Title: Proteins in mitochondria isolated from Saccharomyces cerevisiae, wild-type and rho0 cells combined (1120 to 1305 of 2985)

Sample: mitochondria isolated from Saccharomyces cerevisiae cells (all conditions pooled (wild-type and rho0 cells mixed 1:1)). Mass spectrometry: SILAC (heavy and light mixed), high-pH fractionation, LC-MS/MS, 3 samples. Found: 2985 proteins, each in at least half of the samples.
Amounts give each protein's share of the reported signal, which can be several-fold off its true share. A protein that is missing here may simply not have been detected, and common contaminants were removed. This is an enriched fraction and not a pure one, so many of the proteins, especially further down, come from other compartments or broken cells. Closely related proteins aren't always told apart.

1120. GPI13 GPI ethanolamine phosphate transferase 3 [Q07830] [91 ppm, usual location: endoplasmic reticulum]
1121. NOP8 60S ribosome subunit biogenesis protein NOP8 [Q08287] [91 ppm, usual location: nucleus and nucleolus]
1122. ERP4 Protein ERP4 [Q12450] [91 ppm, usual location: endoplasmic reticulum]
1123. STE23 A-factor-processing enzyme [Q06010] [90 ppm, usual location: membrane]
1124. ATG44 Mitofissin [Q2V2P4] [90 ppm, usual location: mitochondrion and vacuole]
1125. HSP12 12 kDa heat shock protein [P22943] [90 ppm]
1126. ERG7 Lanosterol synthase ERG7 [P38604] [90 ppm, usual location: lipid droplet and endoplasmic reticulum]
1127. ISU1 Iron sulfur cluster assembly protein 1, mitochondrial [Q03020] [90 ppm, usual location: mitochondrion]
1128. APT1 Adenine phosphoribosyltransferase 1 [P49435] [90 ppm, usual location: cytoplasm and nucleus]
1129. LOC1 60S ribosomal subunit assembly/export protein LOC1 [P43586] [89 ppm, usual location: nucleus and nucleolus]
1130. RIX1 Pre-rRNA-processing protein RIX1 [P38883] [89 ppm, usual location: nucleus]
1131. UTP9 U3 small nucleolar RNA-associated protein 9 [P38882] [89 ppm, usual location: nucleus and nucleolus]
1132. PEP1 Vacuolar protein sorting/targeting protein VPS10 [P32319] [89 ppm, usual location: Golgi and prevacuolar compartment membrane]
1133. PEX25 Peroxisomal membrane protein PEX25 [Q02969] [89 ppm, usual location: peroxisome]
1134. ICP55 Intermediate cleaving peptidase 55 [P40051] [89 ppm, usual location: nucleus and mitochondrion]
1135. YDR381C-A Uncharacterized mitochondrial outer membrane protein YDR381C-A [Q3E6R5] [88 ppm, usual location: mitochondrion]
1136. MSD1 Aspartate--tRNA ligase, mitochondrial [P15179] [88 ppm, usual location: mitochondrion]
1137. YHR020W Putative proline--tRNA ligase YHR020W [P38708] [88 ppm]
1138. RPS29B Small ribosomal subunit protein uS14B [P41058] [88 ppm, usual location: cytoplasm]
1139. NSG1 Protein NSG1 [P38837] [88 ppm, usual location: endoplasmic reticulum]
1140. YPL225W Protein PBDC1 homolog [Q08971] [88 ppm, usual location: cytoplasm]
1141. RPS29A Small ribosomal subunit protein uS14A [P41057] [87 ppm, usual location: cytoplasm]
1142. AIM10 Probable proline--tRNA ligase, mitochondrial [P39965] [87 ppm, usual location: mitochondrion]
1143. SGD1 Suppressor of glycerol defect protein 1 [Q06132] [87 ppm, usual location: nucleus and nucleolus]
1144. NPL6 Chromatin structure-remodeling complex subunit RSC7 [P32832] [87 ppm, usual location: nucleus]
1145. NTE1 Lysophospholipase NTE1 [Q04958] [87 ppm, usual location: endoplasmic reticulum and lipid droplet]
1146. DIA4 Serine--tRNA ligase, mitochondrial [P38705] [87 ppm, usual location: mitochondrion]
1147. GPI12 N-acetylglucosaminyl-phosphatidylinositol de-N-acetylase [P23797] [87 ppm, usual location: endoplasmic reticulum]
1148. TRX1 Thioredoxin-1 [P22217] [86 ppm, usual location: nucleus and cytoplasm]
1149. HRR25 Casein kinase I homolog HRR25 [P29295] [86 ppm, usual location: cytoplasm and nucleus]
1150. MPS3 Spindle pole body assembly component MPS3 [P47069] [86 ppm, usual location: nucleus and cytoplasm]
1151. IMP4 U3 small nucleolar ribonucleoprotein protein IMP4 [P53941] [86 ppm, usual location: nucleus and nucleolus]
1152. KKQ8 Probable serine/threonine-protein kinase KKQ8 [P36004] [86 ppm, usual location: cytoplasm]
1153. CIT2 Citrate synthase, peroxisomal [P08679] [86 ppm, usual location: cytoplasm and peroxisome]
1154. YPQ1 Vacuolar lysine transporter YPQ1 [Q12010] [85 ppm, usual location: vacuole]
1155. ARP9 Actin-like protein ARP9 [Q05123] [85 ppm, usual location: nucleus]
1156. PAN1 Actin cytoskeleton-regulatory complex protein PAN1 [P32521] [85 ppm, usual location: cell membrane and endosome membrane]
1157. LIP1 Ceramide synthase subunit LIP1 [Q03579] [85 ppm, usual location: endoplasmic reticulum]
1158. TMA7 Translation machinery-associated protein 7 [Q3E764] [85 ppm, usual location: cytoplasm and nucleus]
1159. YDR061W Uncharacterized ABC transporter ATP-binding protein YDR061W [Q12298] [84 ppm, usual location: mitochondrion]
1160. TPA1 Prolyl 3,4-dihydroxylase TPA1 [P40032] [84 ppm, usual location: nucleus]
1161. SEG1 Eisosome protein SEG1 [Q04279] [84 ppm, usual location: cell membrane]
1162. PTR2 Peptide transporter PTR2 [P32901] [84 ppm, usual location: membrane]
1163. VPH2 Vacuolar ATPase assembly integral membrane protein VPH2 [P32341] [84 ppm, usual location: endoplasmic reticulum]
1164. ALG11 GDP-Man:Man(3)GlcNAc(2)-PP-Dol alpha-1,2-mannosyltransferase [P53954] [84 ppm, usual location: endoplasmic reticulum]
1165. PNT1 Pentamidine resistance factor, mitochondrial [P38969] [83 ppm, usual location: mitochondrion]
1166. MEX67 mRNA export factor MEX67 [Q99257] [83 ppm, usual location: nucleus and cytoplasm]
1167. MON2 Protein MON2 [P48563] [83 ppm, usual location: Golgi]
1168. KAP95 Importin subunit beta-1 [Q06142] [82 ppm, usual location: cytoplasm and nucleus]
1169. YMR209C Uncharacterized protein YMR209C [Q03648] [82 ppm, usual location: membrane]
1170. PMT3 Dolichyl-phosphate-mannose--protein mannosyltransferase 3 [P47190] [82 ppm, usual location: endoplasmic reticulum]
1171. ECM31 3-methyl-2-oxobutanoate hydroxymethyltransferase [P38122] [82 ppm]
1172. POL1 DNA polymerase alpha catalytic subunit A [P13382] [82 ppm, usual location: nucleus]
1173. RFC3 Replication factor C subunit 3 [P38629] [82 ppm, usual location: nucleus]
1174. INO80 Chromatin-remodeling ATPase INO80 [P53115] [82 ppm, usual location: nucleus]
1175. CCT4 T-complex protein 1 subunit delta [P39078] [81 ppm, usual location: cytoplasm]
1176. VIP1 Inositol hexakisphosphate and diphosphoinositol-pentakisphosphate kinase [Q06685] [81 ppm, usual location: cytoplasm and cytoskeleton]
1177. SEC65 Signal recognition particle subunit SEC65 [P29478] [81 ppm, usual location: cytoplasm]
1178. SER3 D-3-phosphoglycerate dehydrogenase 1 [P40054] [81 ppm]
1179. LCB3 Dihydrosphingosine 1-phosphate phosphatase LCB3 [P47013] [80 ppm, usual location: endoplasmic reticulum]
1180. YKL063C Uncharacterized protein YKL063C [P35725] [80 ppm]
1181. YHR045W Putative uncharacterized protein YHR045W [P38775] [80 ppm, usual location: membrane]
1182. RRS1 Regulator of ribosome biosynthesis [Q08746] [80 ppm, usual location: nucleus]
1183. DIG1 Down-regulator of invasive growth 1 [Q03063] [79 ppm, usual location: nucleus]
1184. VMA5 V-type proton ATPase subunit C [P31412] [79 ppm, usual location: vacuole]
1185. BOL3 BolA-like protein 3 [P39724] [79 ppm, usual location: mitochondrion]
1186. LSM6 LSM complex subunit LSM6 [Q06406] [79 ppm, usual location: cytoplasm and nucleus]
1187. HSL7 Protein arginine N-methyltransferase HSL7 [P38274] [79 ppm, usual location: bud neck]
1188. COQ9 Ubiquinone biosynthesis protein COQ9, mitochondrial [Q05779] [79 ppm, usual location: mitochondrion]
1189. UBX2 UBX domain-containing protein 2 [Q04228] [78 ppm, usual location: endoplasmic reticulum]
1190. RPO21 DNA-directed RNA polymerase II subunit RPB1 [P04050] [78 ppm, usual location: nucleus]
1191. DJP1 DnaJ-like protein 1 [P40564] [78 ppm, usual location: cytoplasm]
1192. GUA1 GMP synthase [glutamine-hydrolyzing] [P38625] [78 ppm, usual location: cytoplasm and cytosol]
1193. CSR1 Phosphatidylinositol transfer protein CSR1 [Q06705] [78 ppm, usual location: cytoplasm and microsome]
1194. ADP1 Probable ATP-dependent permease [P25371] [77 ppm, usual location: endoplasmic reticulum]
1195. MIX23 Mitochondrial intermembrane space cysteine motif-containing protein MIX23 [P38162] [77 ppm, usual location: mitochondrion]
1196. MRP51 Small ribosomal subunit protein bS1m [Q02950] [76 ppm, usual location: mitochondrion]
1197. SUI2 Eukaryotic translation initiation factor 2 subunit alpha [P20459] [76 ppm, usual location: cytoplasm and cytosol]
1198. MYO5 Myosin-5 [Q04439] [76 ppm, usual location: cytoplasm and cytoskeleton]
1199. PUT1 Proline dehydrogenase, mitochondrial [P09368] [76 ppm, usual location: mitochondrion]
1200. SEC8 Exocyst complex component SEC8 [P32855] [76 ppm, usual location: cytoplasm and cell membrane]
1201. LOA1 Lysophosphatidic acid:oleoyl-CoA acyltransferase 1 [Q06508] [76 ppm, usual location: lipid droplet and endoplasmic reticulum]
1202. SIN3 Transcriptional regulatory protein SIN3 [P22579] [76 ppm, usual location: nucleus]
1203. RSM26 Small ribosomal subunit protein mS42 [P47141] [75 ppm, usual location: mitochondrion]
1204. GLO3 ADP-ribosylation factor GTPase-activating protein GLO3 [P38682] [75 ppm, usual location: Golgi]
1205. MDY2 Ubiquitin-like protein MDY2 [Q12285] [75 ppm, usual location: cytoplasm and cytosol]
1206. TIF11 Eukaryotic translation initiation factor 1A [P38912] [75 ppm]
1207. IMG1 Large ribosomal subunit protein bL19m [P25626] [75 ppm, usual location: mitochondrion]
1208. VTC1 Vacuolar transporter chaperone complex subunit 1 [P40046] [75 ppm, usual location: vacuole and cytoplasm]
1209. ARP4 Actin-related protein 4 [P80428] [75 ppm, usual location: nucleus]
1210. UBC6 Ubiquitin-conjugating enzyme E2 6 [P33296] [75 ppm, usual location: endoplasmic reticulum]
1211. HEH2 Inner nuclear membrane protein HEH2 [Q03281] [74 ppm, usual location: nucleus]
1212. BDP1 Transcription factor TFIIIB component B'' [P46678] [74 ppm, usual location: nucleus]
1213. MAP1 Methionine aminopeptidase 1 [Q01662] [74 ppm, usual location: cytoplasm]
1214. UTP7 U3 small nucleolar RNA-associated protein 7 [P40055] [74 ppm, usual location: nucleus and nucleolus]
1215. RPL9B Large ribosomal subunit protein uL6B [P51401] [74 ppm, usual location: cytoplasm]
1216. UBC7 Ubiquitin-conjugating enzyme E2 7 [Q02159] [74 ppm, usual location: endoplasmic reticulum]
1217. MRPL36 Large ribosomal subunit protein bL31m [P36531] [74 ppm, usual location: mitochondrion]
1218. MDM10 Mitochondrial distribution and morphology protein 10 [P18409] [74 ppm, usual location: mitochondrion]
1219. SFK1 Protein SFK1 [P35735] [74 ppm, usual location: cell membrane]
1220. UTP23 rRNA-processing protein UTP23 [Q12339] [73 ppm, usual location: mitochondrion and nucleus]
1221. IMH1 Golgin IMH1 [Q06704] [73 ppm, usual location: cytoplasm and Golgi]
1222. LST8 Target of rapamycin complex subunit LST8 [P41318] [73 ppm, usual location: cell membrane and vacuole]
1223. IMP3 U3 small nucleolar ribonucleoprotein protein IMP3 [P32899] [73 ppm, usual location: nucleus and nucleolus]
1224. AIM39 Altered inheritance of mitochondria protein 39, mitochondrial [Q08223] [73 ppm, usual location: mitochondrion]
1225. ALG5 Dolichyl-phosphate beta-glucosyltransferase [P40350] [73 ppm, usual location: endoplasmic reticulum]
1226. PDH1 Probable 2-methylcitrate dehydratase [Q12428] [73 ppm]
1227. SFH1 Chromatin structure-remodeling complex subunit SFH1 [Q06168] [72 ppm, usual location: nucleus]
1228. KRE5 Killer toxin-resistance protein 5 [P22023] [72 ppm, usual location: endoplasmic reticulum]
1229. NSA2 Ribosome biogenesis protein NSA2 [P40078] [72 ppm, usual location: nucleus and nucleolus]
1230. VAN1 Mannan polymerase I complex VAN1 subunit [P23642] [72 ppm, usual location: endoplasmic reticulum and Golgi]
1231. RPF1 Ribosome production factor 1 [P38805] [72 ppm, usual location: nucleus and nucleolus]
1232. IRC22 Increased recombination centers protein 22 [P40006] [72 ppm, usual location: endoplasmic reticulum]
1233. DYN2 Dynein light chain 1, cytoplasmic [Q02647] [72 ppm, usual location: cytoplasm and cytoskeleton]
1234. RPN7 26S proteasome regulatory subunit RPN7 [Q06103] [71 ppm, usual location: nucleus]
1235. CKB1 Casein kinase II subunit beta [P43639] [71 ppm]
1236. RLP24 Ribosome biogenesis protein RLP24 [Q07915] [71 ppm, usual location: cytoplasm and nucleus]
1237. PNS1 Protein PNS1 [Q12412] [71 ppm, usual location: cell membrane]
1238. MRPS8 Small ribosomal subunit protein uS8m [Q03799] [71 ppm, usual location: mitochondrion]
1239. DBP8 ATP-dependent RNA helicase DBP8 [P38719] [71 ppm, usual location: nucleus and nucleolus]
1240. FMP46 Putative redox protein FMP46, mitochondrial [P36141] [71 ppm, usual location: mitochondrion]
1241. VMA3 V-type proton ATPase subunit c [P25515] [71 ppm, usual location: vacuole]
1242. YVC1 Calcium channel YVC1 [Q12324] [71 ppm, usual location: vacuole]
1243. PRC1 Carboxypeptidase Y [P00729] [71 ppm, usual location: vacuole]
1244. MCM6 DNA replication licensing factor MCM6 [P53091] [71 ppm, usual location: nucleus]
1245. YBR287W Uncharacterized transporter YBR287W [P38355] [71 ppm, usual location: membrane]
1246. PEX14 Peroxisomal membrane protein PEX14 [P53112] [70 ppm, usual location: peroxisome]
1247. DGK1 CTP-dependent diacylglycerol kinase 1 [Q12382] [70 ppm, usual location: endoplasmic reticulum and nucleus]
1248. RPA12 DNA-directed RNA polymerase I subunit RPA12 [P32529] [70 ppm, usual location: nucleus and nucleolus]
1249. STE2 Pheromone alpha factor receptor [D6VTK4] [70 ppm, usual location: cell membrane]
1250. PMC1 Calcium-transporting ATPase 2 [P38929] [69 ppm, usual location: vacuole]
1251. ORM1 Protein ORM1 [P53224] [69 ppm, usual location: endoplasmic reticulum]
1252. CNM67 Chaotic nuclear migration protein 67 [P53865] [69 ppm, usual location: cytoplasm and cytoskeleton]
1253. CTR1 Copper transport protein CTR1 [P49573] [69 ppm, usual location: cell membrane]
1254. PDS5 Sister chromatid cohesion protein PDS5 [Q04264] [69 ppm, usual location: nucleus]
1255. TMA46 Translation machinery-associated protein 46 [Q12000] [69 ppm, usual location: cytoplasm]
1256. LSM4 LSM complex subunit LSM4 [P40070] [69 ppm, usual location: nucleus and cytoplasm]
1257. PET54 Protein PET54 [P10834] [69 ppm, usual location: mitochondrion]
1258. TAF12 SAGA complex/transcription factor TFIID complex subunit TAF12 [Q03761] [69 ppm, usual location: nucleus]
1259. PEP8 Carboxypeptidase Y-deficient protein 8 [P40335] [69 ppm]
1260. REB1 DNA-binding protein REB1 [P21538] [69 ppm, usual location: nucleus]
1261. CCT2 T-complex protein 1 subunit beta [P39076] [69 ppm, usual location: cytoplasm]
1262. HOS3 Histone deacetylase HOS3 [Q02959] [68 ppm, usual location: nucleus]
1263. TMA23 Protein TMA23 [Q03525] [68 ppm, usual location: nucleus and nucleolus]
1264. TIM12 Mitochondrial import inner membrane translocase subunit TIM12 [P32830] [68 ppm, usual location: mitochondrion]
1265. CKA1 Casein kinase II subunit alpha [P15790] [68 ppm]
1266. PET191 Mitochondrial protein PET191 [Q02772] [68 ppm, usual location: mitochondrion]
1267. BZZ1 Protein BZZ1 [P38822] [68 ppm, usual location: cytoplasm and cytoskeleton]
1268. SLM5 Asparagine--tRNA ligase, mitochondrial [P25345] [68 ppm, usual location: mitochondrion]
1269. RPL37A Large ribosomal subunit protein eL37A [P49166] [68 ppm, usual location: cytoplasm]
1270. GDI1 Rab GDP-dissociation inhibitor [P39958] [68 ppm, usual location: cytoplasm]
1271. SYP1 Suppressor of yeast profilin deletion [P25623] [68 ppm, usual location: bud neck]
1272. YLF2 Obg-like ATPase homolog [P38746] [67 ppm, usual location: mitochondrion]
1273. UFE1 Syntaxin UFE1 [P41834] [67 ppm, usual location: endoplasmic reticulum]
1274. YHR097C Uncharacterized protein YHR097C [P38809] [67 ppm, usual location: cytoplasm and nucleus]
1275. ORM2 Protein ORM2 [Q06144] [67 ppm, usual location: endoplasmic reticulum]
1276. ESC1 Silent chromatin protein ESC1 [Q03661] [67 ppm, usual location: nucleus]
1277. CYS3 Cystathionine gamma-lyase [P31373] [67 ppm, usual location: cytoplasm]
1278. DBP7 ATP-dependent RNA helicase DBP7 [P36120] [67 ppm, usual location: nucleus and nucleolus]
1279. BIO2 Biotin synthase, mitochondrial [P32451] [67 ppm, usual location: mitochondrion]
1280. UTP11 U3 small nucleolar RNA-associated protein 11 [P34247] [67 ppm, usual location: nucleus and nucleolus]
1281. ZRT1 Zinc-regulated transporter 1 [P32804] [67 ppm, usual location: membrane]
1282. ATO3 Ammonia transport outward protein 3 [Q12359] [67 ppm, usual location: cell membrane]
1283. CST26 2-acyl-1-lysophosphatidylinositol acyltransferase [P38226] [67 ppm, usual location: lipid droplet]
1284. DCP1 mRNA-decapping enzyme subunit 1 [Q12517] [67 ppm, usual location: cytoplasm and p-body]
1285. HEM25 Mitochondrial glycine transporter [Q07534] [66 ppm, usual location: mitochondrion]
1286. RPD3 Histone deacetylase RPD3 [P32561] [66 ppm, usual location: cytoplasm and nucleus]
1287. RSC2 Chromatin structure-remodeling complex subunit RSC2 [Q06488] [66 ppm, usual location: nucleus]
1288. PEP3 Vacuolar membrane protein PEP3 [P27801] [66 ppm, usual location: vacuole]
1289. GPC1 Glycerophosphocholine acyltransferase 1 [P48236] [66 ppm, usual location: membrane]
1290. BNI5 Bud neck protein 5 [P53890] [66 ppm, usual location: cytoplasm and bud neck]
1291. NOP53 Ribosome biogenesis protein NOP53 [Q12080] [65 ppm, usual location: nucleus and nucleolus]
1292. SEC15 Exocyst complex component SEC15 [P22224] [65 ppm, usual location: cytoplasm and cell membrane]
1293. BDF1 Bromodomain-containing factor 1 [P35817] [65 ppm, usual location: nucleus]
1294. SCW10 Probable family 17 glucosidase SCW10 [Q04951] [65 ppm, usual location: secreted and cell wall]
1295. IPI3 Pre-rRNA-processing protein IPI3 [P53877] [65 ppm, usual location: nucleus]
1296. GAT1 Transcriptional regulatory protein GAT1 [P43574] [65 ppm, usual location: nucleus]
1297. UBX7 UBX domain-containing protein 7 [P38349] [65 ppm, usual location: endoplasmic reticulum]
1298. MMM1 Maintenance of mitochondrial morphology protein 1 [P41800] [65 ppm, usual location: endoplasmic reticulum]
1299. ATP10 Mitochondrial ATPase complex subunit ATP10 [P18496] [65 ppm, usual location: mitochondrion]
1300. GPI11 Glycosylphosphatidylinositol anchor biosynthesis protein 11 [Q06636] [65 ppm, usual location: endoplasmic reticulum]
1301. CDC60 Leucine--tRNA ligase, cytoplasmic [P26637] [65 ppm, usual location: cytoplasm]
1302. COX17 Cytochrome c oxidase copper chaperone [Q12287] [65 ppm, usual location: mitochondrion]
1303. AGP1 General amino acid permease AGP1 [P25376] [65 ppm, usual location: cell membrane]
1304. MTF1 Mitochondrial transcription factor 1 [P14908] [65 ppm, usual location: mitochondrion]
1305. MCM4 DNA replication licensing factor MCM4 [P30665] [65 ppm, usual location: nucleus]